Stmn3 Stathmin-3 in Mus musculus

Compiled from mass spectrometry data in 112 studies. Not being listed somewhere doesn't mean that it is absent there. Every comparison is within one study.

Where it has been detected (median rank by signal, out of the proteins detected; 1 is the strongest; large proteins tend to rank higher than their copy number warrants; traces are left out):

primary neurons; rank 1700 of 9200 (1 study)
brainstem; rank 1300 of 5000 (2 studies, 580 to 2000)
cultured hippocampal neurons; rank 1400 of 4400 (1 study)
MIN6 cells; rank 2100 of 8300 (1 study)
spinal cord; rank 1800 of 5300 (2 studies, 1700 to 1900)
hippocampal neurons; rank 2100 of 7300 (2 studies, 2100 to 2200)
Neuro-2a cells; rank 2200 of 6900 (3 studies, 640 to 3400)
cortical neurons; rank 1900 of 5500 (7 studies, 810 to 3300)
thalamus; rank 2500 of 8800 (1 study)
cerebral cortex; rank 2200 of 6500 (10 studies, middle half 1700 to 2500)
cerebrospinal fluid; rank 1200 of 2100 (2 studies, 1100 to 1300)
dorsal root ganglion; rank 2500 of 7900 (3 studies, 1200 to 2600)
Purkinje cells; rank 1700 of 2600 (1 study)
hypothalamus; rank 2800 of 7100 (3 studies, 2100 to 3700)
striatum; rank 2700 of 6500 (5 studies, 1800 to 3300)
hippocampal CA pyramidal cell layer; rank 2100 of 3800 (1 study)
brain; rank 2700 of 6000 (27 studies, middle half 1700 to 3100)
hippocampus; rank 2500 of 5000 (23 studies, middle half 1900 to 3300)
cerebellum; rank 2800 of 6600 (5 studies, 2000 to 4200)
peripheral nerve; rank 2000 of 2900 (1 study)
NSC-34 cells; rank 2900 of 6300 (1 study)
sciatic nerve; rank 2900 of 6400 (5 studies, 1900 to 3600)
embryonic cerebral cortex; rank 2900 of 6200 (2 studies, 2700 to 3000)
8-cell embryo; rank 2400 of 3900 (2 studies, 1600 to 3200)
cortico-hippocampal neurons; rank 2400 of 3800 (1 study)
prefrontal cortex; rank 3200 of 6200 (3 studies, 3100 to 3200)
retina; rank 3800 of 7700 (1 study)
forebrain excitatory neurons; rank 3000 of 4700 (1 study)
embryonic stem cells; rank 3600 of 5700 (1 study)
late 2-cell embryo; rank 3500 of 5200 (2 studies, 3300 to 3600)
cortex; rank 4000 of 6700 (1 study)
neuroblastoma tumor; rank 4500 of 8200 (2 studies, 4300 to 4600)
liver; rank 5400 of 11000 (1 study)
kidney; rank 5900 of 11000 (1 study)

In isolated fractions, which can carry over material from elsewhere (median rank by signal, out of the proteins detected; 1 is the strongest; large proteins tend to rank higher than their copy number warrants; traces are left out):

cortical neuron neurites, neurites; rank 1200 of 4500 (1 study)
inferior colliculus, synaptosome-enriched P2 fraction; rank 1200 of 4700 (1 study)
cortical neuron soma, soma; rank 1600 of 5800 (1 study)
striatum, synaptosomes; rank 2000 of 7800 (1 study)

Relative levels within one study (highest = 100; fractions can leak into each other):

brain 100, liver 21, kidney 17
dorsal root ganglion 100, dorsal spinal cord 93, sciatic nerve 63

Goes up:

brainstem of 10-day-old mice | Pex2 knockout vs control | 1.6-fold (n=5)
mouse CCE embryonic stem cells | Lsd1 knockout vs wild type | 1.4-fold (n=4)
mouse oocytes and preimplantation embryos | late 2-cell embryo vs late 1-cell embryo | quantified only in late 2-cell (n=3)
neocortex lysate of CD-1 mice | E15.5 vs E14 | 2.6-fold (n=3)
neocortex lysate of CD-1 mice | P0 vs E17 | 2.2-fold (n=3)
polysome fraction from neocortex of CD-1 mice | E17 vs E15.5 | 2.2-fold (n=3)
sciatic nerve of 12-week-old female mice | spared nerve injury vs sham surgery, 7 days after | 1.7-fold (n=6)
sciatic nerve of 12-week-old male mice | spared nerve injury vs sham surgery, 7 days after | 1.9-fold (n=6)
sciatic nerve of 4-week-old male mice | spared nerve injury vs sham surgery, 7 days after | 2.2-fold (n=6)

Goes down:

brain of C57BL/6J mice | 4 weeks vs 1 week of age | 3.1-fold (n=9)
mouse CCE embryonic stem cells | wild-type LSD1 rescue vs Lsd1 knockout | 1.6-fold (n=4)
cranial motor neurons induced from mouse embryonic stem cells | cyclopiazonic acid (36 h) vs untreated | 1.5-fold (n=2)

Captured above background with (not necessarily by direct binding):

affinity pull-downs from cultured mouse cells | TUBA4A pull-down vs GFP alone | quantified only in TUBA4A bait (n=8)

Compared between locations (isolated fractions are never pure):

Mus musculus | brain capillary fraction vs whole brain lysate | quantified only in whole brain (n=4)
Mus musculus | cerebellum vs frontal cortex | 1.7-fold lower (n=8)
Mus musculus | kidney vs brain | 4.1-fold lower (n=2)
Mus musculus | kidney vs brain | 6.1-fold lower (n=2)
Mus musculus | liver vs brain | 5.2-fold lower (n=2)
Mus musculus | liver vs brain | 4.8-fold lower (n=2)

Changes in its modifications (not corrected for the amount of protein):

S53 phosphorylation (O70166): hippocampus of adult male C57BL/6N mice | pilocarpine-induced status epilepticus vs mock treatment, both 4 h after, diazepam given to both | 1.5-fold lower (n=4)
S60 phosphorylation (O70166): hippocampus of adult male C57BL/6N mice | pilocarpine-induced status epilepticus vs mock treatment, both 4 h after, diazepam given to both | 1.4-fold lower (n=4)
S65 phosphorylation (O70166): hippocampus of adult male C57BL/6N mice | pilocarpine-induced status epilepticus vs mock treatment, both 4 h after, diazepam given to both | 1.3-fold lower (n=4)
S81 phosphorylation (O70166): hippocampus of adult male C57BL/6N mice | pilocarpine-induced status epilepticus vs mock treatment, both 4 h after, diazepam given to both | 1.3-fold lower (n=4)
S81 phosphorylation (O70166): hippocampus of adult male C57BL/6N mice | pilocarpine-induced status epilepticus vs mock treatment, both 24 h after, diazepam given to both | 1.4-fold lower (n=4)